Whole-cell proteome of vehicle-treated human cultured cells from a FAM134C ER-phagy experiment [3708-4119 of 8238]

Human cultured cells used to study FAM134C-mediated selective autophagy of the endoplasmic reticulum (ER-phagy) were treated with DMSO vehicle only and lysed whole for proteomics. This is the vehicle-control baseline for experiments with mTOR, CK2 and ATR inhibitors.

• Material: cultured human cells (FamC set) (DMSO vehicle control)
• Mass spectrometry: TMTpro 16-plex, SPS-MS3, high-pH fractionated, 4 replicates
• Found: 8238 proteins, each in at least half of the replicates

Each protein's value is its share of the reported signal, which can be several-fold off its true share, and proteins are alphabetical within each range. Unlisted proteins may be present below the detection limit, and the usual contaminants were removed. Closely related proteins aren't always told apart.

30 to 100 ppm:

| gene | description |
| --- | --- |
| ACAD8 | Isobutyryl-CoA dehydrogenase, mitochondrial |
| ACTR8 | Actin-related protein 8 |
| AGO3 | Protein argonaute-3 |
| AK6 | Adenylate kinase isoenzyme 6 |
| ALG1 | Chitobiosyldiphosphodolichol beta-mannosyltransferase |
| ANAPC4 | Anaphase-promoting complex subunit 4 |
| ANKRD1 | Ankyrin repeat domain-containing protein 1 |
| ANKS1A | Ankyrin repeat and SAM domain-containing protein 1A |
| ANKZF1 | tRNA endonuclease ANKZF1 |
| APIP | Methylthioribulose-1-phosphate dehydratase |
| ARFGEF3 | Brefeldin A-inhibited guanine nucleotide-exchange protein 3 |
| ARFIP1 | Arfaptin-1 |
| ARHGEF10 | Rho guanine nucleotide exchange factor 10 |
| ASMTL | Probable bifunctional dTTP/UTP pyrophosphatase/methyltransferase protein |
| ASXL2 | Putative Polycomb group protein ASXL2 |
| ATF2 | Cyclic AMP-dependent transcription factor ATF-2 |
| ATG16L1 | Autophagy-related protein 16-1 |
| ATG9A | Autophagy-related protein 9A |
| ATOX1 | Copper transport protein ATOX1 |
| ATP2C1 | Calcium-transporting ATPase type 2C member 1 |
| ATP5MF | ATP synthase F(0) complex subunit f, mitochondrial |
| ATP6AP1 | V-type proton ATPase subunit S1 |
| ATP6AP2 | Renin receptor |
| ATP6V1F | V-type proton ATPase subunit F |
| AVL9 | Late secretory pathway protein AVL9 homolog |
| BCAR1 | Breast cancer anti-estrogen resistance protein 1 |
| BCAT2 | Branched-chain-amino-acid aminotransferase, mitochondrial |
| BCL9L | B-cell CLL/lymphoma 9-like protein |
| BIRC2 | Baculoviral IAP repeat-containing protein 2 |
| BNIP2 | BCL2/adenovirus E1B 19 kDa protein-interacting protein 2 |
| BORCS5 | BLOC-1-related complex subunit 5 |
| BRCA1 | Breast cancer type 1 susceptibility protein |
| BRCA2 | Breast cancer type 2 susceptibility protein |
| BRD1 | Bromodomain-containing protein 1 |
| BROX | BRO1 domain-containing protein BROX |
| BTRC | F-box/WD repeat-containing protein 1A |
| BUD13 | BUD13 homolog |
| C18orf21 | UPF0711 protein C18orf21 |
| C1orf50 | Uncharacterized protein C1orf50 |
| C2orf49 | Ashwin |
| C3orf38 | Uncharacterized protein C3orf38 |
| CABIN1 | Calcineurin-binding protein cabin-1 |
| CACNA2D1 | Voltage-dependent calcium channel subunit alpha-2/delta-1 |
| CAPN7 | Calpain-7 |
| CARMIL2 | Capping protein, Arp2/3 and myosin-I linker protein 2 |
| CARS2 | Probable cysteine--tRNA ligase, mitochondrial |
| CASP6 | Caspase-6 |
| CCDC43 | Coiled-coil domain-containing protein 43 |
| CCN2 | CCN family member 2 |
| CD46 | Membrane cofactor protein |
| CD55 | Complement decay-accelerating factor |
| CDH13 | Cadherin-13 |
| CDK16 | Cyclin-dependent kinase 16 |
| CEMIP2 | Cell surface hyaluronidase CEMIP2 |
| CEP290 | Centrosomal protein of 290 kDa |
| CHID1 | Chitinase domain-containing protein 1 |
| CHM | Rab proteins geranylgeranyltransferase component A 1 |
| CHMP1B | Charged multivesicular body protein 1b |
| CHST14 | Carbohydrate sulfotransferase 14 |
| CIZ1 | Cip1-interacting zinc finger protein |
| CLNS1A | Methylosome subunit pICln |
| CNOT2 | CCR4-NOT transcription complex subunit 2 |
| CNOT6L | CCR4-NOT transcription complex subunit 6-like |
| CNOT7 | CCR4-NOT transcription complex subunit 7 |
| CNPY3 | Protein canopy homolog 3 |
| CNTNAP1 | Contactin-associated protein 1 |
| COMMD10 | COMM domain-containing protein 10 |
| COMMD9 | COMM domain-containing protein 9 |
| COPZ1 | Coatomer subunit zeta-1 |
| COQ6 | Ubiquinone biosynthesis monooxygenase COQ6, mitochondrial |
| CORO1A | Coronin-1A |
| CORO2B | Coronin-2B |
| COX7A2L | Cytochrome c oxidase subunit 7A2-like, mitochondrial |
| COX7C | Cytochrome c oxidase subunit 7C, mitochondrial |
| CPNE2 | Copine-2 |
| CPPED1 | Serine/threonine-protein phosphatase CPPED1 |
| CPSF4 | Cleavage and polyadenylation specificity factor subunit 4 |
| CREB1 | Cyclic AMP-responsive element-binding protein 1 |
| CROCC | Rootletin |
| CSTF1 | Cleavage stimulation factor subunit 1 |
| CUL7 | Cullin-7 |
| CWC25 | Pre-mRNA-splicing factor CWC25 homolog |
| DAAM1 | Disheveled-associated activator of morphogenesis 1 |
| DBR1 | Lariat debranching enzyme |
| DCAF6 | DDB1- and CUL4-associated factor 6 |
| DCAF8L2 | DDB1- and CUL4-associated factor 8-like protein 2 |
| DCK | Deoxycytidine kinase |
| DCTD | Deoxycytidylate deaminase |
| DCTPP1 | dCTP pyrophosphatase 1 |
| DDI2 | Protein DDI1 homolog 2 |
| DENND5B | DENN domain-containing protein 5B |
| DERA | Deoxyribose-phosphate aldolase |
| DGKA | Diacylglycerol kinase alpha |
| DHX34 | Probable ATP-dependent RNA helicase DHX34 |
| DNA2 | DNA replication ATP-dependent helicase/nuclease DNA2 |
| DNAAF10 | Dynein axonemal assembly factor 10 |
| DNAAF2 | Protein kintoun |
| DNAJB12 | DnaJ homolog subfamily B member 12 |
| DNAJB6 | DnaJ homolog subfamily B member 6 |
| DNMT3A | DNA (cytosine-5)-methyltransferase 3A |
| DSN1 | Kinetochore-associated protein DSN1 homolog |
| DTD1 | D-aminoacyl-tRNA deacylase 1 |
| EDIL3 | EGF-like repeat and discoidin I-like domain-containing protein 3 |
| EGLN1 | Egl nine homolog 1 |
| EHHADH | Peroxisomal bifunctional enzyme |
| EIF4E2 | Eukaryotic translation initiation factor 4E type 2 |
| ELOC | Elongin-C |
| EMC7 | Endoplasmic reticulum membrane protein complex subunit 7 |
| EML3 | Echinoderm microtubule-associated protein-like 3 |
| ENDOD1 | Endonuclease domain-containing 1 protein |
| ENO3 | Beta-enolase |
| ENSA | Alpha-endosulfine |
| EPB41L1 | Band 4.1-like protein 1 |
| EPC1 | Enhancer of polycomb homolog 1 |
| EPHX2 | Bifunctional epoxide hydrolase 2 |
| ERGIC1 | Endoplasmic reticulum-Golgi intermediate compartment protein 1 |
| ERMP1 | Endoplasmic reticulum metallopeptidase 1 |
| ESYT2 | Extended synaptotagmin-2 |
| EXD2 | Exonuclease 3'-5' domain-containing protein 2 |
| EXOSC1 | Exosome complex component CSL4 |
| FAM107B | Protein FAM107B |
| FAM210A | Protein FAM210A |
| FARS2 | Phenylalanine--tRNA ligase, mitochondrial |
| FAS | Tumor necrosis factor receptor superfamily member 6 |
| FLAD1 | FAD synthase |
| FOXK2 | Forkhead box protein K2 |
| FSD1 | Fibronectin type III and SPRY domain-containing protein 1 |
| FSTL1 | Follistatin-related protein 1 |
| FUCA1 | Tissue alpha-L-fucosidase |
| GAS2L3 | GAS2-like protein 3 |
| GID8 | Glucose-induced degradation protein 8 homolog |
| GIT2 | ARF GTPase-activating protein GIT2 |
| GNAO1 | Guanine nucleotide-binding protein G(o) subunit alpha |
| GOLGA7 | Golgin subfamily A member 7 |
| GOSR2 | Golgi SNAP receptor complex member 2 |
| GPATCH11 | G patch domain-containing protein 11 |
| GPN1 | GPN-loop GTPase 1 |
| GPX1 | Glutathione peroxidase 1 |
| GPX4 | Phospholipid hydroperoxide glutathione peroxidase GPX4 |
| GSDME | Gasdermin-E |
| GSTM3 | Glutathione S-transferase Mu 3 |
| GTF2H4 | General transcription factor IIH subunit 4 |
| H1-2 | Histone H1.2 |
| HAX1 | HCLS1-associated protein X-1 |
| HCCS | Holocytochrome c-type synthase |
| HEBP2 | Heme-binding protein 2 |
| HMGA2 | High mobility group protein HMGI-C |
| HMGN2 | Non-histone chromosomal protein HMG-17 |
| HOMER2 | Homer protein homolog 2 |
| HUS1 | Checkpoint protein HUS1 |
| IBTK | Inhibitor of Bruton tyrosine kinase |
| IDI1 | Isopentenyl-diphosphate Delta-isomerase 1 |
| IFT122 | Intraflagellar transport protein 122 homolog |
| IFT140 | Intraflagellar transport protein 140 homolog |
| IFT74 | Intraflagellar transport protein 74 homolog |
| IFT81 | Intraflagellar transport protein 81 homolog |
| IGSF8 | Immunoglobulin superfamily member 8 |
| IKBKB | Inhibitor of nuclear factor kappa-B kinase subunit beta |
| IMP3 | U3 small nucleolar ribonucleoprotein protein IMP3 |
| INTS12 | Integrator complex subunit 12 |
| IRF2BP1 | Interferon regulatory factor 2-binding protein 1 |
| IRF2BP2 | Interferon regulatory factor 2-binding protein 2 |
| ISCU | Iron-sulfur cluster assembly enzyme ISCU |
| ITGB4 | Integrin beta-4 |
| ITPRID2 | Protein ITPRID2 |
| KANSL1 | KAT8 regulatory NSL complex subunit 1 |
| KAT2A | Histone acetyltransferase KAT2A |
| KAT8 | Histone acetyltransferase KAT8 |
| KHDRBS3 | KH domain-containing, RNA-binding, signal transduction-associated protein 3 |
| KIAA1143 | Uncharacterized protein KIAA1143 |
| KMT2B | Histone-lysine N-methyltransferase 2B |
| KYAT3 | Kynurenine--oxoglutarate transaminase 3 |
| L3MBTL2 | Lethal(3)malignant brain tumor-like protein 2 |
| L3MBTL3 | Lethal(3)malignant brain tumor-like protein 3 |
| LAMTOR1 | Ragulator complex protein LAMTOR1 |
| LGMN | Legumain |
| LIG4 | DNA ligase 4 |
| LIMD1 | LIM domain-containing protein 1 |
| LIN28B | Protein lin-28 homolog B |
| LIN54 | Protein lin-54 homolog |
| LMF2 | Lipase maturation factor 2 |
| LONP2 | Lon protease homolog 2, peroxisomal |
| LRP6 | Low-density lipoprotein receptor-related protein 6 |
| LRRC1 | Leucine-rich repeat-containing protein 1 |
| LRSAM1 | E3 ubiquitin-protein ligase LRSAM1 |
| MAFG | Transcription factor MafG |
| MAP3K2 | Mitogen-activated protein kinase kinase kinase 2 |
| MCRS1 | Microspherule protein 1 |
| MELK | Maternal embryonic leucine zipper kinase |
| METTL8 | tRNA N(3)-cytidine methyltransferase METTL8, mitochondrial |
| MGAT2 | Alpha-1,6-mannosyl-glycoprotein 2-beta-N-acetylglucosaminyltransferase |
| MICU2 | Calcium uptake protein 2, mitochondrial |
| MIX23 | Protein MIX23 |
| MLF2 | Myeloid leukemia factor 2 |
| MNAT1 | CDK-activating kinase assembly factor MAT1 |
| MRPL16 | Large ribosomal subunit protein uL16m |
| MRPL17 | Large ribosomal subunit protein bL17m |
| MRPL2 | Large ribosomal subunit protein uL2m |
| MRPL27 | Large ribosomal subunit protein bL27m |
| MRPL32 | Large ribosomal subunit protein bL32m |
| MRPL4 | Large ribosomal subunit protein uL4m |
| MRPS16 | Small ribosomal subunit protein bS16m |
| MRPS33 | Small ribosomal subunit protein mS33 |
| MT1E | Metallothionein-1E |
| MTG1 | Mitochondrial ribosome-associated GTPase 1 |
| MTO1 | 5-taurinomethyluridine-[tRNA] synthase subunit MTO1, mitochondrial |
| MTX2 | Metaxin-2 |
| MVB12A | Multivesicular body subunit 12A |
| MYBL2 | Myb-related protein B |
| N4BP2 | NEDD4-binding protein 2 |
| NADK2 | NAD kinase 2, mitochondrial |
| NCAPH2 | Condensin-2 complex subunit H2 |
| NDN | Necdin |
| NDUFA4 | Cytochrome c oxidase subunit NDUFA4 |
| NDUFB5 | NADH dehydrogenase [ubiquinone] 1 beta subcomplex subunit 5, mitochondrial |
| NDUFB7 | NADH dehydrogenase [ubiquinone] 1 beta subcomplex subunit 7 |
| NDUFS4 | NADH dehydrogenase [ubiquinone] iron-sulfur protein 4, mitochondrial |
| NDUFS8 | NADH dehydrogenase [ubiquinone] iron-sulfur protein 8, mitochondrial |
| NFKBIE | NF-kappa-B inhibitor epsilon |
| NFU1 | NFU1 iron-sulfur cluster scaffold homolog, mitochondrial |
| NFYC | Nuclear transcription factor Y subunit gamma |
| NGDN | Neuroguidin |
| NHERF2 | Na(+)/H(+) exchange regulatory cofactor NHE-RF2 |
| NMT2 | Glycylpeptide N-tetradecanoyltransferase 2 |
| NPAT | Protein NPAT |
| NR2C2 | Nuclear receptor subfamily 2 group C member 2 |
| NR3C1 | Glucocorticoid receptor |
| NRDE2 | Nuclear exosome regulator NRDE2 |
| NSD1 | Histone-lysine N-methyltransferase, H3 lysine-36 specific |
| NSMAF | Protein FAN |
| NSMCE1 | Non-structural maintenance of chromosomes element 1 homolog |
| NT5DC3 | 5'-nucleotidase domain-containing protein 3 |
| NTM | Neurotrimin |
| NUDT11 | Diphosphoinositol polyphosphate phosphohydrolase 3-beta |
| NUP43 | Nucleoporin Nup43 |
| OBSL1 | Obscurin-like protein 1 |
| ORC1 | Origin recognition complex subunit 1 |
| OSBPL11 | Oxysterol-binding protein-related protein 11 |
| OSBPL3 | Oxysterol-binding protein-related protein 3 |
| OSBPL6 | Oxysterol-binding protein-related protein 6 |
| OSTC | Oligosaccharyltransferase complex subunit OSTC |
| OTUD6B | Deubiquitinase OTUD6B |
| PALD1 | Paladin |
| PALM | Paralemmin-1 |
| PAM16 | Mitochondrial import inner membrane translocase subunit TIM16 |
| PAN2 | PAN2-PAN3 deadenylation complex catalytic subunit PAN2 |
| PARP9 | Protein mono-ADP-ribosyltransferase PARP9 |
| PARS2 | Probable proline--tRNA ligase, mitochondrial |
| PDCD6 | Programmed cell death protein 6 |
| PDE4DIP | Myomegalin |
| PDLIM2 | PDZ and LIM domain protein 2 |
| PDRG1 | p53 and DNA damage-regulated protein 1 |
| PFKFB3 | 6-phosphofructo-2-kinase/fructose-2,6-bisphosphatase 3 |
| PGM2L1 | Glucose 1,6-bisphosphate synthase |
| PGM5 | Phosphoglucomutase-like protein 5 |
| PHPT1 | 14 kDa phosphohistidine phosphatase |
| PIEZO1 | Piezo-type mechanosensitive ion channel component 1 |
| PIGK | GPI-anchor transamidase |
| PKN1 | Serine/threonine-protein kinase N1 |
| PKP4 | Plakophilin-4 |
| PLCG2 | 1-phosphatidylinositol 4,5-bisphosphate phosphodiesterase gamma-2 |
| PM20D2 | Xaa-Arg dipeptidase |
| POLR1D | DNA-directed RNA polymerases I and III subunit RPAC2 |
| POLR2E | DNA-directed RNA polymerases I, II, and III subunit RPABC1 |
| POLR2J | DNA-directed RNA polymerase II subunit RPB11-a |
| PPIP5K2 | Inositol hexakisphosphate and diphosphoinositol-pentakisphosphate kinase 2 |
| PPM1D | Protein phosphatase 1D |
| PPP1R9A | Neurabin-1 |
| PPP4C | Serine/threonine-protein phosphatase 4 catalytic subunit |
| PPP6R1 | Serine/threonine-protein phosphatase 6 regulatory subunit 1 |
| PRCP | Lysosomal Pro-X carboxypeptidase |
| PRKAR2B | cAMP-dependent protein kinase type II-beta regulatory subunit |
| PRKD2 | Serine/threonine-protein kinase D2 |
| PRKRIP1 | PRKR-interacting protein 1 |
| PTRHD1 | Putative peptidyl-tRNA hydrolase PTRHD1 |
| PWWP2A | PWWP domain-containing protein 2A |
| Q6ZSR9 | Uncharacterized protein FLJ45252 |
| QTRT1 | Queuine tRNA-ribosyltransferase catalytic subunit 1 |
| RAB22A | Ras-related protein Rab-22A |
| RAD54L2 | Helicase ARIP4 |
| RALBP1 | RalA-binding protein 1 |
| RALGPS2 | Ras-specific guanine nucleotide-releasing factor RalGPS2 |
| RANBP9 | Ran-binding protein 9 |
| RASA1 | Ras GTPase-activating protein 1 |
| RASSF8 | Ras association domain-containing protein 8 |
| RBFA | Putative ribosome-binding factor A, mitochondrial |
| RBM42 | RNA-binding protein 42 |
| RBMXL1 | RNA binding motif protein, X-linked-like-1 |
| RGPD5 | RANBP2-like and GRIP domain-containing protein 5/6 |
| RHOF | Rho-related GTP-binding protein RhoF |
| RIDA | 2-iminobutanoate/2-iminopropanoate deaminase |
| RIOK3 | Serine/threonine-protein kinase RIO3 |
| RIOX1 | Ribosomal oxygenase 1 |
| RIPOR1 | Rho family-interacting cell polarization regulator 1 |
| RMC1 | Regulator of MON1-CCZ1 complex |
| RNF216 | E3 ubiquitin-protein ligase RNF216 |
| RNF25 | E3 ubiquitin-protein ligase RNF25 |
| RNPS1 | RNA-binding protein with serine-rich domain 1 |
| RP9 | Retinitis pigmentosa 9 protein |
| RPA3 | Replication protein A 14 kDa subunit |
| RPL35 | Large ribosomal subunit protein uL29 |
| RPLP1 | Large ribosomal subunit protein P1 |
| RRAS | Ras-related protein R-Ras |
| RSAD1 | Radical S-adenosyl methionine domain-containing protein 1, mitochondrial |
| RSBN1 | Lysine-specific demethylase 9 |
| RUSF1 | RUS family member 1 |
| S100A16 | Protein S100-A16 |
| SAMD4A | Protein Smaug homolog 1 |
| SAP130 | Histone deacetylase complex subunit SAP130 |
| SAP30 | Histone deacetylase complex subunit SAP30 |
| SBF2 | Myotubularin-related protein 13 |
| SCARF2 | Scavenger receptor class F member 2 |
| SDK2 | Protein sidekick-2 |
| SEC14L1 | SEC14-like protein 1 |
| SEC62 | Translocation protein SEC62 |
| SENP3 | Sentrin-specific protease 3 |
| SERF2 | Small EDRK-rich factor 2 |
| SERINC3 | Serine incorporator 3 |
| SFXN2 | Sideroflexin-2 |
| SKA2 | Spindle and kinetochore-associated protein 2 |
| SLC20A1 | Sodium-dependent phosphate transporter 1 |
| SLC25A32 | Solute carrier family 25 member 32 |
| SLC2A1 | Solute carrier family 2, facilitated glucose transporter member 1 |
| SLC38A10 | Solute carrier family 38 member 10 |
| SLMAP | Sarcolemmal membrane-associated protein |
| SMCR8 | Guanine nucleotide exchange protein SMCR8 |
| SMYD3 | Histone-lysine N-methyltransferase SMYD3 |
| SMYD5 | Protein-lysine N-trimethyltransferase SMYD5 |
| SNAPC1 | snRNA-activating protein complex subunit 1 |
| SNF8 | Vacuolar-sorting protein SNF8 |
| SNU13 | NHP2-like protein 1 |
| SNX12 | Sorting nexin-12 |
| SOS1 | Son of sevenless homolog 1 |
| SP1 | Transcription factor Sp1 |
| SPAST | Spastin |
| SPC24 | Kinetochore protein Spc24 |
| SSR4 | Translocon-associated protein subunit delta |
| SSU72 | RNA polymerase II subunit A C-terminal domain phosphatase SSU72 |
| ST7 | Suppressor of tumorigenicity 7 protein |
| STX4 | Syntaxin-4 |
| SUDS3 | Sin3 histone deacetylase corepressor complex component SDS3 |
| SUMF2 | Inactive C-alpha-formylglycine-generating enzyme 2 |
| SYTL3 | Synaptotagmin-like protein 3 |
| TAF5 | Transcription initiation factor TFIID subunit 5 |
| TAF6L | TAF6-like RNA polymerase II p300/CBP-associated factor-associated factor 65 kDa subunit 6L |
| TARS3 | Threonine--tRNA ligase 2, cytoplasmic |
| TBC1D24 | TBC1 domain family member 24 |
| TBC1D2B | TBC1 domain family member 2B |
| TBP | TATA-box-binding protein |
| TDP1 | Tyrosyl-DNA phosphodiesterase 1 |
| TEFM | Transcription elongation factor, mitochondrial |
| TEX264 | Testis-expressed protein 264 |
| THEM4 | Acyl-coenzyme A thioesterase THEM4 |
| THG1L | Probable tRNA(His) guanylyltransferase |
| THUMPD3 | tRNA (guanine(6)-N(2))-methyltransferase THUMP3 |
| TIMM23 | Mitochondrial import inner membrane translocase subunit Tim23 |
| TM9SF1 | Transmembrane 9 superfamily member 1 |
| TMA16 | Translation machinery-associated protein 16 |
| TMA7 | Translation machinery-associated protein 7 |
| TMEM33 | Transmembrane protein 33 |
| TMEM65 | Transmembrane protein 65 |
| TMEM97 | Sigma intracellular receptor 2 |
| TNRC6B | Trinucleotide repeat-containing gene 6B protein |
| TPMT | Thiopurine S-methyltransferase |
| TPP1 | Tripeptidyl-peptidase 1 |
| TRAF6 | TNF receptor-associated factor 6 |
| TRAFD1 | TRAF-type zinc finger domain-containing protein 1 |
| TRAPPC4 | Trafficking protein particle complex subunit 4 |
| TRAPPC9 | Trafficking protein particle complex subunit 9 |
| TRIM27 | Zinc finger protein RFP |
| TRIM3 | Tripartite motif-containing protein 3 |
| TRIM5 | Tripartite motif-containing protein 5 |
| TRIT1 | tRNA dimethylallyltransferase |
| TRMT2A | tRNA (uracil-5-)-methyltransferase homolog A |
| TRMU | Mitochondrial tRNA-specific 2-thiouridylase 1 |
| TSC22D4 | TSC22 domain family protein 4 |
| TSPYL1 | Testis-specific Y-encoded-like protein 1 |
| TST | Thiosulfate sulfurtransferase |
| TTC5 | Tetratricopeptide repeat protein 5 |
| TTI2 | TELO2-interacting protein 2 |
| TUBA4A | Tubulin alpha-4A chain |
| TXNL4A | Thioredoxin-like protein 4A |
| TXNRD2 | Thioredoxin reductase 2, mitochondrial |
| UBAP1 | Ubiquitin-associated protein 1 |
| UBE2M | NEDD8-conjugating enzyme Ubc12 |
| UBE3C | Ubiquitin-protein ligase E3C |
| UBL4A | Ubiquitin-like protein 4A |
| UBR2 | E3 ubiquitin-protein ligase UBR2 |
| UBR3 | E3 ubiquitin-protein ligase UBR3 |
| UBXN7 | UBX domain-containing protein 7 |
| UROD | Uroporphyrinogen decarboxylase |
| UTP23 | rRNA-processing protein UTP23 homolog |
| VPS35L | VPS35 endosomal protein-sorting factor-like |
| VPS39 | Vam6/Vps39-like protein |
| WBP4 | WW domain-binding protein 4 |
| WDR18 | WD repeat-containing protein 18 |
| WDR19 | WD repeat-containing protein 19 |
| WDR81 | WD repeat-containing protein 81 |
| WRNIP1 | ATPase WRNIP1 |
| YIPF3 | Protein YIPF3 |
| YRDC | Threonylcarbamoyl-AMP synthase |
| ZBTB21 | Zinc finger and BTB domain-containing protein 21 |
| ZC3H3 | Zinc finger CCCH domain-containing protein 3 |
| ZC3HC1 | Zinc finger C3HC-type protein 1 |
| ZCCHC7 | Zinc finger CCHC domain-containing protein 7 |
| ZEB1 | Zinc finger E-box-binding homeobox 1 |
| ZFYVE26 | Zinc finger FYVE domain-containing protein 26 |
| ZMYM1 | Zinc finger MYM-type protein 1 |
| ZNF316 | Zinc finger protein 316 |
| ZNF407 | Zinc finger protein 407 |
| ZNF462 | Zinc finger protein 462 |
| ZNG1A | Zinc-regulated GTPase metalloprotein activator 1A |